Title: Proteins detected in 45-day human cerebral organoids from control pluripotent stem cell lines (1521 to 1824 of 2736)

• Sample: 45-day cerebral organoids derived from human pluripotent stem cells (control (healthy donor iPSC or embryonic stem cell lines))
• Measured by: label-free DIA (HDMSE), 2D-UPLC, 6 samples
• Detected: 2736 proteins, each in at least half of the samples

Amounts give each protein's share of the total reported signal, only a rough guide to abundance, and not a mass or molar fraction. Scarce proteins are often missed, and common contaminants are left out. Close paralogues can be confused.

Symbol	Accession	Name	Share (ppm)
MED12L	Q86YW9	Mediator of RNA polymerase II transcription subunit 12-like protein	72
ZNF346	Q9UL40	Zinc finger protein 346	72
MAK16	Q9BXY0	Protein MAK16 homolog	72
PPP1CB	P62140	Serine/threonine-protein phosphatase PP1-beta catalytic subunit	72
RAP1GDS1	P52306	Rap1 GTPase-GDP dissociation stimulator 1	71
SRP9	P49458	Signal recognition particle 9 kDa protein	71
FBLN1	B1AHL2	Fibulin-1	71
TRMT10C	Q7L0Y3	tRNA methyltransferase 10 homolog C	71
HIF1AN	Q9NWT6	Hypoxia-inducible factor 1-alpha inhibitor	71
CACNA1A	O00555	Voltage-dependent P/Q-type calcium channel subunit alpha-1A	71
FGFBP3	Q8TAT2	Fibroblast growth factor-binding protein 3	71
ATP2B4	P23634	Plasma membrane calcium-transporting ATPase 4	71
COPB2	P35606	Coatomer subunit beta'	71
AFDN	P55196	Afadin	71
SETD2	Q9BYW2	Histone-lysine N-methyltransferase SETD2	70
LUZP1	Q86V48	Leucine zipper protein 1	70
UBE2V1	Q13404	Ubiquitin-conjugating enzyme E2 variant 1	70
QARS1	P47897	Glutamine--tRNA ligase	70
PIR	O00625	Pirin	70
TREX1	Q9NSU2	Three-prime repair exonuclease 1	70
ITM2B	Q9Y287	Integral membrane protein 2B	70
ME2	P23368	NAD-dependent malic enzyme, mitochondrial	70
PPAT	Q06203	Amidophosphoribosyltransferase	70
MRPL12	P52815	Large ribosomal subunit protein bL12m	70
TBCD	Q9BTW9	Tubulin-specific chaperone D	70
DNAJA3	Q96EY1	DnaJ homolog subfamily A member 3, mitochondrial	70
ISLR2	Q6UXK2	Immunoglobulin superfamily containing leucine-rich repeat protein 2	69
CORO1C	Q9ULV4	Coronin-1C	69
TRNT1	Q96Q11	CCA tRNA nucleotidyltransferase 1, mitochondrial	69
CKMT1A/CKMT2	P12532	Creatine kinase U-type, mitochondrial	69
SAP30BP	Q9UHR5	SAP30-binding protein	69
AARSD1	Q9BTE6	Alanyl-tRNA editing protein Aarsd1	69
GFUS	Q13630	GDP-L-fucose synthase	69
GTF2IRD2B/GTF2IRD2	Q6EKJ0	General transcription factor II-I repeat domain-containing protein 2B	69
IPO7	O95373	Importin-7	69
MAT1A	Q00266	S-adenosylmethionine synthase isoform type-1	68
ZPR1	O75312	Zinc finger protein ZPR1	68
ANKLE2	Q86XL3	Ankyrin repeat and LEM domain-containing protein 2	68
CHMP5	Q9NZZ3	Charged multivesicular body protein 5	68
PRUNE2	Q8WUY3	Protein prune homolog 2	68
BANF1	O75531	Barrier-to-autointegration factor	68
HMGB1	P09429	High mobility group protein B1	68
MRPL15	Q9P015	Large ribosomal subunit protein uL15m	68
NIN	C9J066	Ninein	68
M6PR	P20645	Cation-dependent mannose-6-phosphate receptor	68
CGN	Q9P2M7	Cingulin	68
CDK5RAP2	Q96SN8	CDK5 regulatory subunit-associated protein 2	68
STRBP	Q96SI9	Spermatid perinuclear RNA-binding protein	68
HERC1	Q15751	Probable E3 ubiquitin-protein ligase HERC1	68
MPZL1	O95297	Myelin protein zero-like protein 1	67
PSMD10	O75832	26S proteasome non-ATPase regulatory subunit 10	67
CENPV/CENPVL1	Q7Z7K6	Centromere protein V	67
PGK2	P07205	Phosphoglycerate kinase 2	67
TOGARAM1	Q9Y4F4	TOG array regulator of axonemal microtubules protein 1	67
HMGN5	P82970	High mobility group nucleosome-binding domain-containing protein 5	67
RPL21	P46778	Large ribosomal subunit protein eL21	67
FIP1L1	Q6UN15	Pre-mRNA 3'-end-processing factor FIP1	67
ARHGAP4	P98171	Rho GTPase-activating protein 4	67
PFDN5	Q99471	Prefoldin subunit 5	67
TPM3	P06753	Tropomyosin alpha-3 chain	66
SEC22B	O75396	Vesicle-trafficking protein SEC22b	66
SLMAP	Q14BN4	Sarcolemmal membrane-associated protein	66
AKR1B15	C9JRZ8	Aldo-keto reductase family 1 member B15	66
SARM1	Q6SZW1	NAD(+) hydrolase SARM1	65
PFDN4	Q9NQP4	Prefoldin subunit 4	65
KLC3	Q6P597	Kinesin light chain 3	65
CFAP65	Q6ZU64	Cilia- and flagella-associated protein 65	65
KLC4	Q9NSK0	Kinesin light chain 4	65
FYTTD1	Q96QD9	UAP56-interacting factor	65
ADRM1	Q16186	Proteasomal ubiquitin receptor ADRM1	65
PPP1R8	Q12972	Nuclear inhibitor of protein phosphatase 1	65
MCM6	Q14566	DNA replication licensing factor MCM6	65
CORO1B	Q9BR76	Coronin-1B	65
DDRGK1	Q96HY6	DDRGK domain-containing protein 1	65
ARFGEF1	Q9Y6D6	Brefeldin A-inhibited guanine nucleotide-exchange protein 1	65
SAMM50	Q9Y512	Sorting and assembly machinery component 50 homolog	65
SLU7	O95391	Pre-mRNA-splicing factor SLU7	64
NUDT16	Q96DE0	U8 snoRNA-decapping enzyme	64
PSMD14	O00487	26S proteasome non-ATPase regulatory subunit 14	64
CRYL1	Q9Y2S2	Lambda-crystallin homolog	64
PPP2R5D/PPP2R5B	Q14738	Serine/threonine-protein phosphatase 2A 56 kDa regulatory subunit delta isoform	64
MMAB	Q96EY8	Corrinoid adenosyltransferase MMAB	64
DBT	P11182	Lipoamide acyltransferase component of branched-chain alpha-keto acid dehydrogenase complex, mitochondrial	64
PLXNA3	P51805	Plexin-A3	64
UBE2Z	Q9H832	Ubiquitin-conjugating enzyme E2 Z	63
ACYP1	P07311	Acylphosphatase-1	63
PDS5B/PIK3CB	Q9NTI5	Sister chromatid cohesion protein PDS5 homolog B	63
GPX4	P36969	Phospholipid hydroperoxide glutathione peroxidase GPX4	63
DNM3	Q9UQ16	Dynamin-3	63
GPC6	Q9Y625	Glypican-6	63
PLXNC1	O60486	Plexin-C1	63
APOE	P02649	Apolipoprotein E	63
ALYREF	Q86V81	THO complex subunit 4	63
RFC1	P35251	Replication factor C subunit 1	63
PML	P29590	Protein PML	63
TXLNA	P40222	Alpha-taxilin	63
RABGEF1	Q9UJ41	Rab5 GDP/GTP exchange factor	63
NECAP1	Q8NC96	Adaptin ear-binding coat-associated protein 1	62
NSD2	O96028	Histone-lysine N-methyltransferase NSD2	62
PPFIBP2	Q8ND30	Liprin-beta-2	62
PC	P11498	Pyruvate carboxylase, mitochondrial	62
UGP2	Q16851	UTP--glucose-1-phosphate uridylyltransferase	62
MYBPC2	Q14324	Myosin-binding protein C, fast-type	62
PANK4	Q9NVE7	4'-phosphopantetheine phosphatase	62
PLXNA1	Q9UIW2	Plexin-A1	62
CUL4B	Q13620	Cullin-4B	62
KIF6	Q6ZMV9	Kinesin-like protein KIF6	62
RAP1A	P62834	Ras-related protein Rap-1A	62
RIF1	Q5UIP0	Telomere-associated protein RIF1	62
PDK1	Q15118	[Pyruvate dehydrogenase (acetyl-transferring)] kinase isozyme 1, mitochondrial	61
ECI1	P42126	Enoyl-CoA delta isomerase 1, mitochondrial	61
SRSF9	Q13242	Serine/arginine-rich splicing factor 9	61
MAT2B	Q9NZL9	Methionine adenosyltransferase 2 subunit beta	61
HTT	P42858	Huntingtin	61
PRKAR1A	P10644	cAMP-dependent protein kinase type I-alpha regulatory subunit	61
PUM1	Q14671	Pumilio homolog 1	61
TIMM44	O43615	Mitochondrial import inner membrane translocase subunit TIM44	61
LRRFIP1	Q32MZ4	Leucine-rich repeat flightless-interacting protein 1	61
CKM	P06732	Creatine kinase M-type	61
PRKCA	P17252	Protein kinase C alpha type	60
MYL11	Q96A32	Myosin regulatory light chain 11	60
ARID3B	Q8IVW6	AT-rich interactive domain-containing protein 3B	60
COPG1	Q9Y678	Coatomer subunit gamma-1	60
IFT140	Q96RY7	Intraflagellar transport protein 140 homolog	60
PHF10	Q8WUB8	PHD finger protein 10	60
RPLP0P6	Q8NHW5	Putative ribosomal protein uL10-like	60
DOT1L	Q8TEK3	Histone-lysine N-methyltransferase, H3 lysine-79 specific	60
CTPS1	P17812	CTP synthase 1	60
RHOT2	Q8IXI1	Mitochondrial Rho GTPase 2	59
DCN	P07585	Decorin	59
PTGR2	Q8N8N7	Prostaglandin reductase 2	59
FHAD1	B1AJZ9	Forkhead-associated domain-containing protein 1	59
BZW2	Q9Y6E2	eIF5-mimic protein 1	59
KNTC1	P50748	Kinetochore-associated protein 1	59
EIF3F	O00303	Eukaryotic translation initiation factor 3 subunit F	59
CLIC6	Q96NY7	Chloride intracellular channel protein 6	59
KIF1B	O60333	Kinesin-like protein KIF1B	59
ZNF516	Q92618	Zinc finger protein 516	59
GCA	P28676	Grancalcin	59
NCS1	P62166	Neuronal calcium sensor 1	59
XPO5	Q9HAV4	Exportin-5	59
EIF3B	P55884	Eukaryotic translation initiation factor 3 subunit B	58
DNAJC5	Q9H3Z4	DnaJ homolog subfamily C member 5	58
GNAT1/GNAT2	P11488	Guanine nucleotide-binding protein G(t) subunit alpha-1	58
DLG1	Q12959	Disks large homolog 1	58
LMO7	Q8WWI1	LIM domain only protein 7	58
IDH3A	P50213	Isocitrate dehydrogenase [NAD] subunit alpha, mitochondrial	58
SPON1	Q9HCB6	Spondin-1	58
COPE	O14579	Coatomer subunit epsilon	58
TLE1	Q04724	Transducin-like enhancer protein 1	58
SNRPA1	P09661	U2 small nuclear ribonucleoprotein A'	58
TBC1D9B	Q66K14	TBC1 domain family member 9B	58
TRPM6	Q9BX84	Transient receptor potential cation channel subfamily M member 6	58
NME4	O00746	Nucleoside diphosphate kinase, mitochondrial	58
KIAA1217	Q5T5P2	Sickle tail protein homolog	57
RRM1	P23921	Ribonucleoside-diphosphate reductase large subunit	57
DENND2A	Q9ULE3	DENN domain-containing protein 2A	57
EPB41	P11171	Protein 4.1	57
MCM3	P25205	DNA replication licensing factor MCM3	57
NIFK	Q9BYG3	MKI67 FHA domain-interacting nucleolar phosphoprotein	57
MAGOHB/MAGOH	Q96A72	Protein mago nashi homolog 2	57
RPA1	P27694	Replication protein A 70 kDa DNA-binding subunit	57
PPA2	Q9H2U2	Inorganic pyrophosphatase 2, mitochondrial	57
ARMC10	Q8N2F6	Armadillo repeat-containing protein 10	57
PSMD9	O00233	26S proteasome non-ATPase regulatory subunit 9	57
MAPK3	P27361	Mitogen-activated protein kinase 3	57
TFRC	P02786	Transferrin receptor protein 1	56
ACP1	P24666	Low molecular weight phosphotyrosine protein phosphatase	56
BLVRA	P53004	Biliverdin reductase A	56
RIPOR2	Q9Y4F9	Rho family-interacting cell polarization regulator 2	56
EIF2B5	Q13144	Translation initiation factor eIF2B subunit epsilon	56
RSAD2	Q8WXG1	S-adenosylmethionine-dependent nucleotide dehydratase RSAD2	56
ATP6V0D1	P61421	V-type proton ATPase subunit d 1	56
GSPT1/GSPT2	P15170	Eukaryotic peptide chain release factor GTP-binding subunit ERF3A	56
HSPA6/HSPA7	P17066	Heat shock 70 kDa protein 6	56
NLGN2/NLGN4X/NLGN4Y/…	Q8NFZ4	Neuroligin-2	56
AGBL1	Q96MI9	Cytosolic carboxypeptidase 4	55
CPNE3	O75131	Copine-3	55
POLDIP3	Q9BY77	Polymerase delta-interacting protein 3	55
MEAK7	Q6P9B6	MTOR-associated protein MEAK7	55
SETBP1	Q9Y6X0	SET-binding protein	55
COPG2	Q9UBF2	Coatomer subunit gamma-2	55
GSTA3	Q16772	Glutathione S-transferase A3	54
MAP2K2	P36507	Dual specificity mitogen-activated protein kinase kinase 2	54
NTN4	Q9HB63	Netrin-4	54
GCDH	Q92947	Glutaryl-CoA dehydrogenase, mitochondrial	54
SNAP91	O60641	Clathrin coat assembly protein AP180	54
PDHA2	P29803	Pyruvate dehydrogenase E1 component subunit alpha, testis-specific form, mitochondrial	54
USP14	P54578	Ubiquitin carboxyl-terminal hydrolase 14	54
ZNF148	Q9UQR1	Zinc finger protein 148	54
TIAM2	Q8IVF5	Rho guanine nucleotide exchange factor TIAM2	54
PFKL	P17858	ATP-dependent 6-phosphofructokinase, liver type	54
CD44	P16070	CD44 antigen	54
NLN	Q9BYT8	Neurolysin, mitochondrial	54
FABP1	P07148	Fatty acid-binding protein, liver	54
ARPC1A	Q92747	Actin-related protein 2/3 complex subunit 1A	53
UBA52	P62987	Ubiquitin-ribosomal protein eL40 fusion protein	53
TUBGCP3	Q96CW5	Gamma-tubulin complex component 3	53
RPL37A	P61513	Large ribosomal subunit protein eL43	53
ABCF1	Q8NE71	ATP-binding cassette sub-family F member 1	53
HDHD5	Q9BXW7	Haloacid dehalogenase-like hydrolase domain-containing 5	53
SRGAP1	Q7Z6B7	SLIT-ROBO Rho GTPase-activating protein 1	53
DLAT	P10515	Dihydrolipoyllysine-residue acetyltransferase component of pyruvate dehydrogenase complex, mitochondrial	52
CCDC88A/TEX13C	Q3V6T2	Girdin	52
UBE2M	P61081	NEDD8-conjugating enzyme Ubc12	52
KPNA3	O00505	Importin subunit alpha-4	52
CRYBG3	Q68DQ2	Very large A-kinase anchor protein	52
LCMT1	Q9UIC8	Leucine carboxyl methyltransferase 1	52
RPL29	P47914	Large ribosomal subunit protein eL29	52
WDR3	Q9UNX4	WD repeat-containing protein 3	52
PLIN2	Q99541	Perilipin-2	52
ALMS1	Q8TCU4	Centrosome-associated protein ALMS1	52
SP100	P23497	Nuclear autoantigen Sp-100	52
CTTNBP2NL	Q9P2B4	CTTNBP2 N-terminal-like protein	52
HTATSF1	O43719	17S U2 SnRNP complex component HTATSF1	52
IMPA1	P29218	Inositol monophosphatase 1	52
PRUNE1	Q86TP1	Exopolyphosphatase PRUNE1	52
SORD	Q00796	Sorbitol dehydrogenase	51
UBLCP1	Q8WVY7	Ubiquitin-like domain-containing CTD phosphatase 1	51
ATXN2L	Q8WWM7	Ataxin-2-like protein	51
ANK1	P16157	Ankyrin-1	51
COL5A2	P05997	Collagen alpha-2(V) chain	51
STX6	O43752	Syntaxin-6	51
LIMA1	Q9UHB6	LIM domain and actin-binding protein 1	51
DNAJC10	Q8IXB1	DnaJ homolog subfamily C member 10	51
EIF2S1	P05198	Eukaryotic translation initiation factor 2 subunit 1	50
RABEP1	Q15276	Rab GTPase-binding effector protein 1	50
NDUFV2	P19404	NADH dehydrogenase [ubiquinone] flavoprotein 2, mitochondrial	50
GORASP2	Q9H8Y8	Golgi reassembly-stacking protein 2	50
WDR19	Q8NEZ3	WD repeat-containing protein 19	50
ALCAM	Q13740	CD166 antigen	50
NDUFB5	O43674	NADH dehydrogenase [ubiquinone] 1 beta subcomplex subunit 5, mitochondrial	50
CCDC171	Q6TFL3	Coiled-coil domain-containing protein 171	50
CCDC47	Q96A33	PAT complex subunit CCDC47	50
CCT6B	Q92526	T-complex protein 1 subunit zeta-2	50
VPS28	Q9UK41	Vacuolar protein sorting-associated protein 28 homolog	50
RABL6	Q3YEC7	Rab-like protein 6	50
BOD1L1	Q8NFC6	Biorientation of chromosomes in cell division protein 1-like 1	49
TBCA	O75347	Tubulin-specific chaperone A	49
RPGRIP1L	Q68CZ1	Protein fantom	49
WWP2	O00308	NEDD4-like E3 ubiquitin-protein ligase WWP2	49
SLIT2	O94813	Slit homolog 2 protein	49
HNRNPH2	P55795	Heterogeneous nuclear ribonucleoprotein H2	49
NTRK2	Q16620	BDNF/NT-3 growth factors receptor	48
RHOT1	Q8IXI2	Mitochondrial Rho GTPase 1	48
PICALM	Q13492	Phosphatidylinositol-binding clathrin assembly protein	48
SERPINF1	P36955	Pigment epithelium-derived factor	48
TXN	P10599	Thioredoxin	48
CBX3	Q13185	Chromobox protein homolog 3	48
MCAM	P43121	Cell surface glycoprotein MUC18	48
UBR5	O95071	E3 ubiquitin-protein ligase UBR5	48
NXN	Q6DKJ4	Nucleoredoxin	48
RO60	P10155	RNA-binding protein RO60	48
SH3BGRL	O75368	Adapter SH3BGRL	48
PLOD3	O60568	Multifunctional procollagen lysine hydroxylase and glycosyltransferase LH3	47
RBFOX2/RBFOX3	O43251	RNA binding protein fox-1 homolog 2	47
CSNK2A2	P19784	Casein kinase II subunit alpha'	47
TATDN1	Q6P1N9	Deoxyribonuclease TATDN1	47
AP1B1	Q10567	AP-1 complex subunit beta-1	47
IL1RL1	Q01638	Interleukin-1 receptor-like 1	47
MOGS	Q13724	Mannosyl-oligosaccharide glucosidase	47
CASKIN1	Q8WXD9	Caskin-1	47
ARMCX3	Q9UH62	Armadillo repeat-containing X-linked protein 3	47
PPP1R18	Q6NYC8	Phostensin	47
RPL22	P35268	Large ribosomal subunit protein eL22	47
CRK	P46108	Adapter molecule crk	47
PKN3	Q6P5Z2	Serine/threonine-protein kinase N3	47
TIAL1	Q01085	Nucleolysin TIAR	47
HGS	O14964	Hepatocyte growth factor-regulated tyrosine kinase substrate	47
ETHE1	O95571	Persulfide dioxygenase ETHE1, mitochondrial	47
MCM2	P49736	DNA replication licensing factor MCM2	47
NUP58	Q9BVL2	Nucleoporin p58/p45	47
RIMS2	Q9UQ26	Regulating synaptic membrane exocytosis protein 2	46
TOP2B/ATP6V1F	Q02880	DNA topoisomerase 2-beta	46
ZC3H18	Q86VM9	Zinc finger CCCH domain-containing protein 18	46
CAMK2B/CAMK2G	Q13554	Calcium/calmodulin-dependent protein kinase type II subunit beta	46
ATF7IP	Q6VMQ6	Activating transcription factor 7-interacting protein 1	46
SOD2	P04179	Superoxide dismutase [Mn], mitochondrial	46
ALDH5A1	P51649	Succinate-semialdehyde dehydrogenase, mitochondrial	46
BPTF	Q12830	Nucleosome-remodeling factor subunit BPTF	46
RPS26P11	Q5JNZ5	Putative ribosomal protein eS26-like	46
HRAS	P01112	GTPase HRas	46
PRRC2B	Q5JSZ5	Protein PRRC2B	46
RCN3	Q96D15	Reticulocalbin-3	46
CADM1	Q9BY67	Cell adhesion molecule 1	46
CYB5R1	Q9UHQ9	NADH-cytochrome b5 reductase 1	46
ITGB4	P16144	Integrin beta-4	46
RAB5C	P51148	Ras-related protein Rab-5C	46
SORBS3	O60504	Vinexin	46
ADD2	P35612	Beta-adducin	46
CLSTN2	Q9H4D0	Calsyntenin-2	46
SASS6	Q6UVJ0	Spindle assembly abnormal protein 6 homolog	45
CDH23	Q9H251	Cadherin-23	45
SRRM2	Q9UQ35	Serine/arginine repetitive matrix protein 2	45
IWS1	Q96ST2	Protein IWS1 homolog	45
ANKRD30B	Q9BXX2	Ankyrin repeat domain-containing protein 30B	45
CCDC22	O60826	Coiled-coil domain-containing protein 22	45
CTPS2	Q9NRF8	CTP synthase 2	45
CHORDC1	Q9UHD1	Cysteine and histidine-rich domain-containing protein 1	45
MYH11	P35749	Myosin-11	45
CARHSP1	Q9Y2V2	Calcium-regulated heat-stable protein 1	45
HEATR5B	Q9P2D3	HEAT repeat-containing protein 5B	45
SLC25A5	P05141	ADP/ATP translocase 2	45
PCDH17	O14917	Protocadherin-17	45